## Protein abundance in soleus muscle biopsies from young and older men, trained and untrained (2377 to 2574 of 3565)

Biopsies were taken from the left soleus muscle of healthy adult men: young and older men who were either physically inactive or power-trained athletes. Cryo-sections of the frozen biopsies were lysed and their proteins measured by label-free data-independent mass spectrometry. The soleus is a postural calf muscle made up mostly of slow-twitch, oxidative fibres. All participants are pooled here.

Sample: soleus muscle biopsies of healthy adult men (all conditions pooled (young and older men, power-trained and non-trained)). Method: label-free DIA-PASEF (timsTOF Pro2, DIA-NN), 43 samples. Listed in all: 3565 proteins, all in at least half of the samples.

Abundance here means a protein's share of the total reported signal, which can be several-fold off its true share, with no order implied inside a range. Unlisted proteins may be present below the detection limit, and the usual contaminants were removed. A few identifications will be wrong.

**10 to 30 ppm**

| Gene | Protein id | Protein |
| --- | --- | --- |
| AAMP | Q13685 | Angio-associated migratory cell protein |
| AARS2 | Q5JTZ9 | Alanine--tRNA ligase, mitochondrial |
| ABCA8 | O94911 | ABC-type organic anion transporter ABCA8 |
| ABHD16A | O95870 | Phosphatidylserine lipase ABHD16A |
| ABRA | Q8N0Z2 | Actin-binding Rho-activating protein |
| ACACB | O00763 | Acetyl-CoA carboxylase 2 |
| ACIN1 | Q9UKV3 | Apoptotic chromatin condensation inducer in the nucleus |
| ADD3 | Q9UEY8 | Gamma-adducin |
| AGMAT | Q9BSE5 | Guanidino acid hydrolase, mitochondrial |
| AIP | O00170 | AH receptor-interacting protein |
| AMZ2 | Q86W34 | Archaemetzincin-2 |
| APIP | Q96GX9 | Methylthioribulose-1-phosphate dehydratase |
| ARAF | P10398 | Serine/threonine-protein kinase A-Raf |
| ARIH2 | O95376 | E3 ubiquitin-protein ligase ARIH2 |
| ARL8A | Q96BM9 | ADP-ribosylation factor-like protein 8A |
| ARMCX1 | Q9P291 | Armadillo repeat-containing X-linked protein 1 |
| ARPC5 | O15511 | Actin-related protein 2/3 complex subunit 5 |
| ATE1 | O95260 | Arginyl-tRNA--protein transferase 1 |
| ATXN10 | Q9UBB4 | Ataxin-10 |
| BAX | Q07812 | Apoptosis regulator BAX |
| BNIP3 | Q12983 | BCL2/adenovirus E1B 19 kDa protein-interacting protein 3 |
| CA14 | Q9ULX7 | Carbonic anhydrase 14 |
| CASTOR2 | A6NHX0 | Cytosolic arginine sensor for mTORC1 subunit 2 |
| CC2D1A | Q6P1N0 | Coiled-coil and C2 domain-containing protein 1A |
| CCAR2 | Q8N163 | Cell cycle and apoptosis regulator protein 2 |
| CCDC43 | Q96MW1 | Coiled-coil domain-containing protein 43 |
| CD151 | P48509 | CD151 antigen |
| CD9 | P21926 | CD9 antigen |
| CD93 | Q9NPY3 | Complement component C1q receptor |
| CKAP5 | Q14008 | Cytoskeleton-associated protein 5 |
| CLASP1 | Q7Z460 | CLIP-associating protein 1 |
| CLPP | Q16740 | ATP-dependent Clp protease proteolytic subunit, mitochondrial |
| COA1 | Q9GZY4 | Cytochrome c oxidase assembly factor 1 homolog |
| COL5A2 | P05997 | Collagen alpha-2(V) chain |
| CORO1B | Q9BR76 | Coronin-1B |
| CPB2 | Q96IY4 | Carboxypeptidase B2 |
| CPQ | Q9Y646 | Carboxypeptidase Q |
| CPVL | Q9H3G5 | Probable serine carboxypeptidase CPVL |
| CRK | P46108 | Adapter molecule crk |
| CSNK2A2 | P19784 | Casein kinase II subunit alpha' |
| CSNK2B | P67870 | Casein kinase II subunit beta |
| CST3 | P01034 | Cystatin-C |
| CTSC | P53634 | Dipeptidyl peptidase 1 |
| CYP27A1 | Q02318 | Sterol 26-hydroxylase, mitochondrial |
| CYTH1 | Q15438 | Cytohesin-1 |
| DCTPP1 | Q9H773 | dCTP pyrophosphatase 1 |
| DDAH2 | O95865 | Putative hydrolase DDAH2 |
| DDRGK1 | Q96HY6 | DDRGK domain-containing protein 1 |
| DERA | Q9Y315 | Deoxyribose-phosphate aldolase |
| DMTN | Q08495 | Dematin |
| DST | Q03001 | Dystonin |
| DTYMK | P23919 | Thymidylate kinase |
| DUSP23 | Q9BVJ7 | Dual specificity protein phosphatase 23 |
| EEF1E1 | O43324 | Eukaryotic translation elongation factor 1 epsilon-1 |
| EEFSEC | P57772 | Selenocysteine-specific elongation factor |
| EFTUD2 | Q15029 | 116 kDa U5 small nuclear ribonucleoprotein component |
| EIF2B5 | Q13144 | Translation initiation factor eIF2B subunit epsilon |
| EIF4E3 | Q8N5X7 | Eukaryotic translation initiation factor 4E type 3 |
| EMC4 | Q5J8M3 | ER membrane protein complex subunit 4 |
| EPS15 | P42566 | Epidermal growth factor receptor substrate 15 |
| EPS15L1 | Q9UBC2 | Epidermal growth factor receptor substrate 15-like 1 |
| FAM120B | Q96EK7 | Constitutive coactivator of peroxisome proliferator-activated receptor gamma |
| FAM98B | Q52LJ0 | Protein FAM98B |
| FBXO3 | Q9UK99 | F-box only protein 3 |
| FGGY | Q96C11 | FGGY carbohydrate kinase domain-containing protein |
| FNTB | P49356 | Protein farnesyltransferase subunit beta |
| FXN | Q16595 | Frataxin, mitochondrial |
| GAPVD1 | Q14C86 | GTPase-activating protein and VPS9 domain-containing protein 1 |
| GBF1 | Q92538 | Golgi-specific brefeldin A-resistance guanine nucleotide exchange factor 1 |
| GCN1 | Q92616 | Stalled ribosome sensor GCN1 |
| GNA13 | Q14344 | Guanine nucleotide-binding protein subunit alpha-13 |
| GNAQ | P50148 | Guanine nucleotide-binding protein G(q) subunit alpha |
| GNPAT | O15228 | Dihydroxyacetone phosphate acyltransferase |
| GNPDA2 | Q8TDQ7 | Glucosamine-6-phosphate deaminase 2 |
| GOLGA3 | Q08378 | Golgin subfamily A member 3 |
| GPAT3 | Q53EU6 | Glycerol-3-phosphate acyltransferase 3 |
| GSDME | O60443 | Gasdermin-E |
| GTF3C5 | Q9Y5Q8 | General transcription factor 3C polypeptide 5 |
| GTPBP1 | O00178 | GTP-binding protein 1 |
| GUSB | P08236 | Beta-glucuronidase |
| HAX1 | O00165 | HCLS1-associated protein X-1 |
| HECTD3 | Q5T447 | E3 ubiquitin-protein ligase HECTD3 |
| HEXA | P06865 | Beta-hexosaminidase subunit alpha |
| HGS | O14964 | Hepatocyte growth factor-regulated tyrosine kinase substrate |
| HIKESHI | Q53FT3 | Protein Hikeshi |
| HIP1 | O00291 | Huntingtin-interacting protein 1 |
| HMCN2 | Q8NDA2 | Hemicentin-2 |
| HMOX1 | P09601 | Heme oxygenase 1 |
| HTATIP2 | Q9BUP3 | Protein HTATIP2 |
| INPP1 | P49441 | Inositol polyphosphate 1-phosphatase |
| ISCU | Q9H1K1 | Iron-sulfur cluster assembly enzyme ISCU |
| ITSN1 | Q15811 | Intersectin-1 |
| IWS1 | Q96ST2 | Protein IWS1 homolog |
| KBTBD13 | C9JR72 | Kelch repeat and BTB domain-containing protein 13 |
| L3HYPDH | Q96EM0 | Trans-3-hydroxy-L-proline dehydratase |
| LGALS3 | P17931 | Galectin-3 |
| LRP1 | Q07954 | Prolow-density lipoprotein receptor-related protein 1 |
| LUC7L2 | Q9Y383 | Putative RNA-binding protein Luc7-like 2 |
| MANF | P55145 | Mesencephalic astrocyte-derived neurotrophic factor |
| MAP1S | Q66K74 | Microtubule-associated protein 1S |
| MARCKS | P29966 | Myristoylated alanine-rich C-kinase substrate |
| MARK3 | P27448 | MAP/microtubule affinity-regulating kinase 3 |
| MCEE | Q96PE7 | Methylmalonyl-CoA epimerase, mitochondrial |
| MCM7 | P33993 | DNA replication licensing factor MCM7 |
| MED4 | Q9NPJ6 | Mediator of RNA polymerase II transcription subunit 4 |
| MIA3 | Q5JRA6 | Transport and Golgi organization protein 1 homolog |
| MIX23 | Q4VC31 | Protein MIX23 |
| MLF2 | Q15773 | Myeloid leukemia factor 2 |
| MRC2 | Q9UBG0 | C-type mannose receptor 2 |
| MRM3 | Q9HC36 | rRNA methyltransferase 3, mitochondrial |
| MRPS2 | Q9Y399 | Small ribosomal subunit protein uS2m |
| MTCH1 | Q9NZJ7 | Mitochondrial carrier homolog 1 |
| MTHFS | P49914 | 5-formyltetrahydrofolate cyclo-ligase |
| NAA10 | P41227 | N-alpha-acetyltransferase 10 |
| NFIA | Q12857 | Nuclear factor 1 A-type |
| NFIB | O00712 | Nuclear factor 1 B-type |
| NFIC | P08651 | Nuclear factor 1 C-type |
| NMNAT1 | Q9HAN9 | Nicotinamide/nicotinic acid mononucleotide adenylyltransferase 1 |
| NNMT | P40261 | Nicotinamide N-methyltransferase |
| NPTN | Q9Y639 | Neuroplastin |
| NRBP1 | Q9UHY1 | Nuclear receptor-binding protein |
| NRM | Q8IXM6 | Nurim |
| NRP1 | O14786 | Neuropilin-1 |
| NUDCD3 | Q8IVD9 | NudC domain-containing protein 3 |
| NUDT5 | Q9UKK9 | ADP-sugar pyrophosphatase |
| NUP43 | Q8NFH3 | Nucleoporin Nup43 |
| OAT | P04181 | Ornithine aminotransferase, mitochondrial |
| OTUD6B | Q8N6M0 | Deubiquitinase OTUD6B |
| OXA1L | Q15070 | Mitochondrial inner membrane protein OXA1L |
| PAM16 | Q9Y3D7 | Mitochondrial import inner membrane translocase subunit TIM16 |
| PARL | Q9H300 | Presenilin-associated rhomboid-like protein, mitochondrial |
| PC | P11498 | Pyruvate carboxylase, mitochondrial |
| PCDH1 | Q08174 | Protocadherin-1 |
| PDCL3 | Q9H2J4 | Phosducin-like protein 3 |
| PDE12 | Q6L8Q7 | 2',5'-phosphodiesterase 12 |
| PEX11B | O96011 | Peroxisomal membrane protein 11B |
| PIGR | P01833 | Polymeric immunoglobulin receptor |
| PITPNB | P48739 | Phosphatidylinositol transfer protein beta isoform |
| PLD3 | Q8IV08 | 5'-3' exonuclease PLD3 |
| PLEKHF1 | Q96S99 | Pleckstrin homology domain-containing family F member 1 |
| PML | P29590 | Protein PML |
| PMVK | Q15126 | Phosphomevalonate kinase |
| PPM1F | P49593 | Protein phosphatase 1F |
| PRKAG3 | Q9UGI9 | 5'-AMP-activated protein kinase subunit gamma-3 |
| PRRC1 | Q96M27 | Protein PRRC1 |
| PSIP1 | O75475 | PC4 and SFRS1-interacting protein |
| PTMS | P20962 | Parathymosin |
| PXN | P49023 | Paxillin |
| RANGAP1 | P46060 | Ran GTPase-activating protein 1 |
| RBP1 | P09455 | Retinol-binding protein 1 |
| RDH11 | Q8TC12 | Retinol dehydrogenase 11 |
| RDH14 | Q9HBH5 | Retinol dehydrogenase 14 |
| RETREG1 | Q9H6L5 | Reticulophagy regulator 1 |
| RNF14 | Q9UBS8 | E3 ubiquitin-protein ligase RNF14 |
| RNMT | O43148 | mRNA cap guanine-N(7) methyltransferase |
| RPS6KB1 | P23443 | Ribosomal protein S6 kinase beta-1 |
| RRAS | P10301 | Ras-related protein R-Ras |
| RSL1D1 | O76021 | Ribosomal L1 domain-containing protein 1 |
| SEC23IP | Q9Y6Y8 | SEC23-interacting protein |
| SEC61A1 | P61619 | Protein transport protein Sec61 subunit alpha isoform 1 |
| SELENOO | Q9BVL4 | Protein adenylyltransferase SelO, mitochondrial |
| SELENOS | Q9BQE4 | Selenoprotein S |
| SERPINB7 | O75635 | Serpin B7 |
| SF3A1 | Q15459 | Splicing factor 3A subunit 1 |
| SFXN3 | Q9BWM7 | Sideroflexin-3 |
| SMC3 | Q9UQE7 | Structural maintenance of chromosomes protein 3 |
| SMU1 | Q2TAY7 | WD40 repeat-containing protein SMU1 |
| SNCA | P37840 | Alpha-synuclein |
| SNF8 | Q96H20 | Vacuolar-sorting protein SNF8 |
| SNX1 | Q13596 | Sorting nexin-1 |
| SNX27 | Q96L92 | Sorting nexin-27 |
| SNX5 | Q9Y5X3 | Sorting nexin-5 |
| SRP72 | O76094 | Signal recognition particle subunit SRP72 |
| SRRT | Q9BXP5 | Serrate RNA effector molecule homolog |
| SRSF7 | Q16629 | Serine/arginine-rich splicing factor 7 |
| STK38L | Q9Y2H1 | Serine/threonine-protein kinase 38-like |
| STRIP2 | Q9ULQ0 | Striatin-interacting protein 2 |
| SYNE1 | Q8NF91 | Nesprin-1 |
| SYNGR2 | O43760 | Synaptogyrin-2 |
| TAF15 | Q92804 | TATA-binding protein-associated factor 2N |
| TARS2 | Q9BW92 | Threonine--tRNA ligase, mitochondrial |
| TBCE | Q15813 | Tubulin-specific chaperone E |
| TBCEL | Q5QJ74 | Tubulin-specific chaperone cofactor E-like protein |
| THTPA | Q9BU02 | Thiamine-triphosphatase |
| THY1 | P04216 | Thy-1 membrane glycoprotein |
| TMED7 | Q9Y3B3 | Transmembrane emp24 domain-containing protein 7 |
| TNPO2 | O14787 | Transportin-2 |
| TOP2B | Q02880 | DNA topoisomerase 2-beta |
| TRPT1 | Q86TN4 | tRNA 2'-phosphotransferase 1 |
| TTLL12 | Q14166 | Tubulin--tyrosine ligase-like protein 12 |
| UAP1 | Q16222 | UDP-N-acetylhexosamine pyrophosphorylase |
| UBE4B | O95155 | Ubiquitin conjugation factor E4 B |
| UBL4A | P11441 | Ubiquitin-like protein 4A |
| UBR3 | Q6ZT12 | E3 ubiquitin-protein ligase UBR3 |
| USP10 | Q14694 | Ubiquitin carboxyl-terminal hydrolase 10 |
| WDR26 | Q9H7D7 | WD repeat-containing protein 26 |
| WIPI1 | Q5MNZ9 | WD repeat domain phosphoinositide-interacting protein 1 |
| YBX1 | P67809 | Y-box-binding protein 1 |